Title: Tbrg4 (FAST kinase domain-containing protein 4) in Rattus norvegicus

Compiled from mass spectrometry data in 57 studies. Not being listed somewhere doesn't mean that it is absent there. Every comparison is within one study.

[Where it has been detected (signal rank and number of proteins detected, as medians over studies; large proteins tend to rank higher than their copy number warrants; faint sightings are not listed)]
  kidney tubules: rank 1000 of 5900 (1 study)
  INS-1 832/13 cells: rank 920 of 3200 (1 study)
  left ventricle: rank 1200 of 5400 (1 study)
  heart left ventricle: rank 950 of 3300 (4 studies, 580 to 1300)
  heart: rank 1100 of 4300 (8 studies, middle half 910 to 1600)
  INS-1E cells: rank 1800 of 10000 (1 study)
  right ventricle: rank 1300 of 5300 (1 study)
  glomerulus: rank 1600 of 6200 (1 study)
  spinal cord: rank 1800 of 6200 (3 studies, 1100 to 1900)
  right atrium: rank 1800 of 5700 (1 study)
  heart ventricle: rank 1100 of 2100 (1 study)
  nucleus accumbens: rank 1900 of 5900 (2 studies, 920 to 2900)
  left atrium: rank 1900 of 5600 (1 study)
  cardiomyocytes: rank 1700 of 4200 (2 studies, 1500 to 1800)
  atrial cardiomyocytes: rank 1700 of 4400 (1 study)
  astrocytes: rank 1700 of 3700 (1 study)
  cortical neurons: rank 2000 of 4700 (1 study)
  RCS cells: rank 1800 of 3400 (1 study)
  brain: rank 2000 of 3900 (3 studies, 1300 to 3400)
  testis: rank 1700 of 2800 (1 study)
  cardiac fibroblasts: rank 1700 of 2800 (1 study)
  lateral septum: rank 2100 of 3800 (1 study)
  NR8383 cells: rank 2600 of 6000 (1 study)
  kidney: rank 2700 of 6200 (4 studies, 1600 to 3500)
  liver: rank 2100 of 3600 (8 studies, middle half 1600 to 2600)
  prostate: rank 2300 of 3900 (1 study)
  bone marrow mesenchymal stromal cells: rank 3200 of 7300 (1 study)
  thymus: rank 2400 of 3800 (1 study)
  INS-1 cells: rank 2800 of 5000 (1 study)
  cultured neuronal cells: rank 3100 of 6300 (1 study)
  hippocampus: rank 3000 of 5600 (5 studies, 2200 to 3800)
  spermatocytes: rank 2800 of 4300 (1 study)
  heart primordium: rank 3600 of 7200 (1 study)
  spermatids: rank 2800 of 4200 (1 study)
  neurointermediate lobe of pituitary: rank 3700 of 7400 (2 studies, 3400 to 3900)
  frontal cortex: rank 3300 of 5800 (2 studies, 2900 to 3600)
  Sertoli cells: rank 2900 of 4400 (1 study)
  primitive heart tube: rank 3700 of 7100 (1 study)
  medial amygdala: rank 3100 of 4500 (1 study)

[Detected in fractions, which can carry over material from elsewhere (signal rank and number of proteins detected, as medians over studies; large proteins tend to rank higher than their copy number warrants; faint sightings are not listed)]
  INS-1E cells, membranes: rank 800 of 9300 (1 study)

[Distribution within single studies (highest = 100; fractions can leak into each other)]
  left ventricle 100, right ventricle 78, right atrium 48, left atrium 41
  fractions of INS-1E cells: membranes 100, whole 38, nucleus 19, cytoplasm 1

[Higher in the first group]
  3 days of differentiation vs undifferentiated myoblasts [membrane-enriched fraction of rat L6 myoblast cell line differentiated into myotubes]: 1.3-fold (n=3)
  7-day myotubes vs undifferentiated myoblasts [membrane-enriched fraction of rat L6 myoblast cell line differentiated into myotubes]: 1.5-fold (n=3)

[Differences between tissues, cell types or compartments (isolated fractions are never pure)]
  cardiac fibroblasts vs cardiomyocytes [Rattus norvegicus]: 1.5-fold lower (n=3)
  cytoplasm vs total lysate [Rattus norvegicus INS-1E cells]: 39-fold lower (n=3)
  membrane fraction vs total lysate [Rattus norvegicus INS-1E cells]: 2.1-fold higher (n=3)
  nucleus vs total lysate [Rattus norvegicus INS-1E cells]: 2-fold lower (n=3)
  tubules vs glomeruli, after ex vivo perifusion [Rattus norvegicus]: 2.8-fold higher (n=3)
  left atrium vs left ventricle [heart tissue of rats]: 2.4-fold lower (n=3)
  right atrium vs right ventricle [heart tissue of rats]: 1.6-fold lower (n=3)